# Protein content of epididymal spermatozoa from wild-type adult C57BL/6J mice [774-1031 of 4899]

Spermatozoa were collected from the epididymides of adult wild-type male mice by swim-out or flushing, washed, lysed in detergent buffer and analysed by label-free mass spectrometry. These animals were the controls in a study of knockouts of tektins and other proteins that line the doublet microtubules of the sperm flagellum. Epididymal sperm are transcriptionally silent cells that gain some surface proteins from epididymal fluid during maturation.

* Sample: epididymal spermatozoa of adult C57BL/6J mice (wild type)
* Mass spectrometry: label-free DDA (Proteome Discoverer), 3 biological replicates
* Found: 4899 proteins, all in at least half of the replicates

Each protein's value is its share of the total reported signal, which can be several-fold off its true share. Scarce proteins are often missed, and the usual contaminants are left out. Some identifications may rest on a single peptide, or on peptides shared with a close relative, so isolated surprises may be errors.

gene	name	share (ppm)
Ldhd	Probable D-lactate dehydrogenase, mitochondrial	130
Vamp3	Vesicle-associated membrane protein 3	130
Qars1	Glutamine--tRNA ligase	130
Ckmt1	Creatine kinase U-type, mitochondrial	130
Prom2	Prominin-2	130
Hprt1	Hypoxanthine-guanine phosphoribosyltransferase	130
Gstm7	Glutathione S-transferase Mu 7	130
Lrrc23	Leucine-rich repeat-containing protein 23	130
Hdhd2	Haloacid dehalogenase-like hydrolase domain-containing protein 2	130
Ptgr2	Prostaglandin reductase 2	130
Ppef1	Serine/threonine-protein phosphatase with EF-hands 1	130
Pde8a	High affinity cAMP-specific and IBMX-insensitive 3',5'-cyclic phosphodiesterase 8A	130
Glo1	Lactoylglutathione lyase	130
Ncl	Nucleolin	130
Pnp	Purine nucleoside phosphorylase	130
Rpl12	Large ribosomal subunit protein uL11	130
Etfb	Electron transfer flavoprotein subunit beta	130
Mtch2	Mitochondrial carrier homolog 2	130
Mtarc2	Mitochondrial amidoxime reducing component 2	130
Myof	Myoferlin	130
Tekt1	Tektin-1	130
Anxa4	Annexin A4	130
Sacm1l	Phosphatidylinositol-3-phosphatase SAC1	130
Hnrnpa3	Heterogeneous nuclear ribonucleoprotein A3	130
Pa2g4	Proliferation-associated protein 2G4	130
Mgll	Monoglyceride lipase	120
Ndufa2	NADH dehydrogenase [ubiquinone] 1 alpha subcomplex subunit 2	120
Auh	AU RNA binding protein/enoyl-coenzyme A hydratase	120
Stmn1	Stathmin	120
Pitpna	Phosphatidylinositol transfer protein alpha isoform	120
Hsd17b10	17beta-estradiol 17-dehydrogenase	120
Slc9b1	Sodium/hydrogen exchanger 9B1	120
Ilvbl	2-hydroxyacyl-CoA lyase 2	120
Rps10	Small ribosomal subunit protein eS10	120
Hpx	Hemopexin	120
Tmem177	Transmembrane protein 177	120
Sptan1	Spectrin alpha, non-erythrocytic 1	120
Scin	Scinderin	120
Myh11	Myosin, heavy polypeptide 11, smooth muscle	120
Tpm2	Tropomyosin 2, beta	120
Ms4a14	Membrane-spanning 4-domains, subfamily A, member 14	120
Gykl1	glycerol kinase	120
Catsper4	Cation channel sperm-associated protein 4	120
Copb2	Coatomer subunit beta'	120
Ckap4	Cytoskeleton-associated protein 4	120
Odf1	Outer dense fiber protein 1	120
Cdc42	Cell division control protein 42 homolog	120
Gda	Guanine deaminase	120
Armt1	Damage-control phosphatase ARMT1	120
Erp29	Endoplasmic reticulum resident protein 29	120
Dnal1	Dynein axonemal light chain 1	120
Ppp2cb	Serine/threonine-protein phosphatase 2A catalytic subunit beta isoform	120
Aldh3a2	Aldehyde dehydrogenase	120
Ndufa6	NADH dehydrogenase [ubiquinone] 1 alpha subcomplex subunit 6	120
Rpl15	Large ribosomal subunit protein eL15	120
Rplp0	Large ribosomal subunit protein uL10	120
Cd55	Complement decay-accelerating factor, GPI-anchored	120
Msto1	Protein misato homolog 1	120
Nup93	Nuclear pore complex protein Nup93	110
Vps35l	VPS35 endosomal protein-sorting factor-like	110
Bag5	BAG family molecular chaperone regulator 5	110
Gpx3	Glutathione peroxidase 3	110
Ppa1	Inorganic pyrophosphatase	110
Rpsa	Small ribosomal subunit protein uS2	110
Txn	Thioredoxin	110
Crot	Peroxisomal carnitine O-octanoyltransferase	110
Spata18	Mitochondria-eating protein	110
Man2b1	Lysosomal alpha-mannosidase	110
Blvrb	Flavin reductase (NADPH)	110
Comt	Catechol O-methyltransferase	110
Dcaf6	DDB1- and CUL4-associated factor 6	110
Sec31a	Protein transport protein Sec31A	110
Cpa5	Carboxypeptidase A5	110
Krt18	Keratin, type I cytoskeletal 18	110
Rpl5	Large ribosomal subunit protein uL18	110
Naga	Alpha-N-acetylgalactosaminidase	110
Grhpr	Glyoxylate reductase/hydroxypyruvate reductase	110
Fdps	Farnesyl pyrophosphate synthase	110
Prpsap2	Phosphoribosyl pyrophosphate synthase-associated protein 2	110
Isca1	Iron-sulfur cluster assembly 1 homolog, mitochondrial	110
Tektl1	Tektin-like protein 1	110
Pgls	6-phosphogluconolactonase	110
Acox1	Peroxisomal acyl-coenzyme A oxidase 1	110
Pmpcb	Mitochondrial-processing peptidase subunit beta	110
Capzb	F-actin-capping protein subunit beta	110
Kif22	Kinesin-like protein KIF22	110
Sqor	Sulfide:quinone oxidoreductase, mitochondrial	110
Rab5c	Ras-related protein Rab-5C	110
Ywhab	14-3-3 protein beta/alpha	110
Arih1	E3 ubiquitin-protein ligase ARIH1	110
Rab1a	RAB1A, member RAS oncogene family	110
Gk2	Glycerol kinase 2	110
Lrrc59	Leucine-rich repeat-containing protein 59	110
Stub1	E3 ubiquitin-protein ligase CHIP	110
Dynlrb2	Dynein light chain roadblock-type 2	110
Efr3a	EFR3 homolog A	110
Ndufa5	NADH dehydrogenase [ubiquinone] 1 alpha subcomplex subunit 5	110
Faah	Fatty-acid amide hydrolase 1	110
Ap1b1	AP complex subunit beta	110
Cfap44	Cilia- and flagella-associated protein 44	110
Rpl26	Ribosomal protein L26	110
Mlycd	Malonyl-CoA decarboxylase, mitochondrial	110
Apoe	Apolipoprotein E	100
Hnrnpa2b1	Heterogeneous nuclear ribonucleoproteins A2/B1	100
Ak9	Adenylate kinase 9	100
Eef1b	Elongation factor 1-beta	100
Cfap276	Cilia- and flagella-associated protein 276	100
Ropn1l	Ropporin-1-like protein	100
Lars1	Leucine--tRNA ligase, cytoplasmic	100
Tmco2	Transmembrane and coiled-coil domains 2	100
Cst3	Cystatin-C	100
Asl	Argininosuccinate lyase	100
Nutf2	Nuclear transport factor 2	100
Rsph3b	Radial spoke head protein 3 homolog B	100
Ndufv2	NADH dehydrogenase [ubiquinone] flavoprotein 2, mitochondrial	100
Smcp	Sperm mitochondrial-associated cysteine-rich protein	100
Rabggta	Geranylgeranyl transferase type-2 subunit alpha	100
Garin5b	Golgi associated RAB2 interactor family member 5B	100
Mogs	Mannosyl-oligosaccharide glucosidase	100
Plec	Plectin	100
Rps15a	Small ribosomal subunit protein uS8	100
Psme2	Proteasome activator complex subunit 2	100
Rnh1	Ribonuclease inhibitor	100
Adam34	A disintegrin and metallopeptidase domain 34	100
Fcgbp	Fc fragment of IgG binding protein	100
Acaca	Acetyl-CoA carboxylase 1	100
Gars1	Glycine--tRNA ligase	100
Rida	2-iminobutanoate/2-iminopropanoate deaminase	100
Echdc1	Ethylmalonyl-CoA decarboxylase	100
H2ac20	Histone H2A type 2-C	99
Serpinb6a	Serpin B6	99
Eif3c	Eukaryotic translation initiation factor 3 subunit C	99
Cyp51a1	Lanosterol 14-alpha demethylase	99
Wdr64	WD repeat domain 64	99
Rpl34	Large ribosomal subunit protein eL34	99
Cstb	Cystatin-B	99
Sdhd	Succinate dehydrogenase [ubiquinone] cytochrome b small subunit, mitochondrial	99
Akr1b10	Aldo-keto reductase family 1, member B10	99
Txndc5	protein disulfide-isomerase	99
Pepd	Xaa-Pro dipeptidase	99
Prxl2a	Peroxiredoxin-like 2A	98
Cfap96	Cilia-and flagella-associated protein 96	98
Pygb	Glycogen phosphorylase, brain form	98
Ube2l3	Ubiquitin-conjugating enzyme E2L 3	98
Cald1	Caldesmon 1	98
Spata33	Spermatogenesis-associated protein 33	97
Cth	Cystathionine gamma-lyase	97
Hspa1a	Heat shock 70 kDa protein 1A	97
Nln	Neurolysin, mitochondrial	97
Ubl4a	Ubiquitin-like protein 4A	97
Grpel1	GrpE protein homolog 1, mitochondrial	97
Csrp1	Cysteine and glycine-rich protein 1	97
Spmap2	Sperm microtubule associated protein 2	97
Pcbp1	Poly(rC)-binding protein 1	96
Aldh1a2	Retinal dehydrogenase 2	96
Nfs1	Cysteine desulfurase	96
Ran	GTP-binding nuclear protein Ran	95
H1-4	Histone H1.4	95
Prss50	Probable threonine protease PRSS50	95
Pdcd6ip	Programmed cell death 6-interacting protein	94
Selenow	Selenoprotein W	94
Capns1	Calpain small subunit 1	94
Slc25a1	Tricarboxylate transport protein, mitochondrial	94
Ecpas	Proteasome adapter and scaffold protein ECM29	94
Cimip3	Ciliary microtubule inner protein 3	94
Usp4	Ubiquitin carboxyl-terminal hydrolase	94
Xpnpep3	Xaa-Pro aminopeptidase 3	94
Slc25a11	Mitochondrial 2-oxoglutarate/malate carrier protein	94
Prps2	Ribose-phosphate pyrophosphokinase 2	93
Gak	Cyclin-G-associated kinase	93
Ptpmt1	Phosphatidylglycerophosphatase and protein-tyrosine phosphatase 1	93
Catsper2	Cation channel, sperm associated 2	93
Hnrnpu	Heterogeneous nuclear ribonucleoprotein U	93
Pfkl	ATP-dependent 6-phosphofructokinase, liver type	92
Dnajb13	DnaJ homolog subfamily B member 13	92
Txnrd2	thioredoxin-disulfide reductase	92
Ranbp1	Ran-specific GTPase-activating protein	92
Adam7	Disintegrin and metalloproteinase domain-containing protein 7	92
Pam16	Mitochondrial import inner membrane translocase subunit TIM16	92
Zfand6	AN1-type zinc finger protein 6	92
Bicd2	BICD cargo adaptor 2	92
Rps14	Small ribosomal subunit protein uS11	91
Atl3	Atlastin-3	91
Rps7	Small ribosomal subunit protein eS7	91
Cfap210	Cilia- and flagella- associated protein 210	91
Gsk3a	Glycogen synthase kinase-3 alpha	91
Eno3	Beta-enolase	90
Kyat1	Kynurenine--oxoglutarate transaminase 1	90
Tmem62	Transmembrane protein 62	90
Snx1	Sorting nexin-1	90
Ndufb6	NADH dehydrogenase [ubiquinone] 1 beta subcomplex subunit 6	90
Ube4a	Ubiquitin conjugation factor E4	90
Spaca4	Sperm acrosome membrane-associated protein 4	89
Tamm41	Phosphatidate cytidylyltransferase, mitochondrial	89
Txnrd3	Thioredoxin reductase 3	89
Txnrd1	Thioredoxin reductase 1, cytoplasmic	89
Psme1	Proteasome activator complex subunit 1	89
Ppp3r2	Calcineurin subunit B type 2	89
Paics	Bifunctional phosphoribosylaminoimidazole carboxylase/phosphoribosylaminoimidazole succinocarboxamide synthetase	89
Mlec	Malectin	89
Cd59b	CD59B glycoprotein	89
Cat	Catalase	89
Mipep	Mitochondrial intermediate peptidase	89
Ephb6	Ephrin type-B receptor 6	88
Cfap144	Cilia- and flagella-associated protein 144	88
Vat1	Synaptic vesicle membrane protein VAT-1 homolog	88
Rac1	Rac family small GTPase 1	88
Dnajc10	DnaJ homolog subfamily C member 10	88
Kars1	Lysine--tRNA ligase	88
Rpl8	Large ribosomal subunit protein uL2	88
Dnai3	Dynein axonemal intermediate chain 3	88
Tex54	Testis-expressed protein 54	87
Iqcn	IQ motif containing N	87
Rps9	Small ribosomal subunit protein uS4	87
Spink5	Serine peptidase inhibitor, Kazal type 5	87
Psmd5	26S proteasome non-ATPase regulatory subunit 5	87
Txndc16	Thioredoxin domain-containing protein 16	87
Ak8	Adenylate kinase 8	87
Lonp1	Lon protease homolog, mitochondrial	87
Prom1	Prominin 1	87
Acsl6	Long-chain-fatty-acid--CoA ligase 6	86
Ociad1	OCIA domain-containing protein 1	86
Cdc37	Hsp90 co-chaperone Cdc37	86
Rpl13	Large ribosomal subunit protein eL13	86
Oat	Ornithine aminotransferase, mitochondrial	86
Msn	Moesin	85
Pgam5	Serine/threonine-protein phosphatase PGAM5, mitochondrial	85
Lrpap1	Alpha-2-macroglobulin receptor-associated protein	85
Sort1	Sortilin	85
Ndufs4	NADH dehydrogenase [ubiquinone] iron-sulfur protein 4, mitochondrial	85
Pdcd5	Programmed cell death protein 5	84
Creld2	Protein disulfide isomerase Creld2	84
Mars1	Methionine--tRNA ligase, cytoplasmic	84
Nup188	Nucleoporin NUP188	84
Clec2m	C-type lectin domain family 2, member m	84
Coq6	Ubiquinone biosynthesis monooxygenase COQ6, mitochondrial	83
Coasy	Bifunctional coenzyme A synthase	83
Samm50	Sorting and assembly machinery component 50 homolog	83
Mthfd2	Bifunctional methylenetetrahydrofolate dehydrogenase/cyclohydrolase, mitochondrial	83
Rps5	Small ribosomal subunit protein uS7	83
Rad23a	UV excision repair protein RAD23	83
Spag17	Sperm-associated antigen 17	83
Hsd17b4	Peroxisomal multifunctional enzyme type 2	83
Apmap	Adipocyte plasma membrane-associated protein	83
Herc6	E3 ISG15--protein ligase Herc6	83
Aldh7a1	Alpha-aminoadipic semialdehyde dehydrogenase	83
Cfap90	Cilia- and flagella-associated protein 90	82
Xpo1	Exportin-1	82
Glul	Glutamine synthetase	82
Rps12	40S ribosomal protein S12	82
Ipo5	Importin-5	82
Tmed9	Transmembrane emp24 domain-containing protein 9	82
Lcp1	Plastin-2	81
Plcd4	1-phosphatidylinositol 4,5-bisphosphate phosphodiesterase delta-4	81
Krt7	Keratin, type II cytoskeletal 7	81
Cyb5a	Cytochrome b5	81
Surf4	Surfeit locus protein 4	81
Ndufb3	NADH dehydrogenase [ubiquinone] 1 beta subcomplex subunit 3	81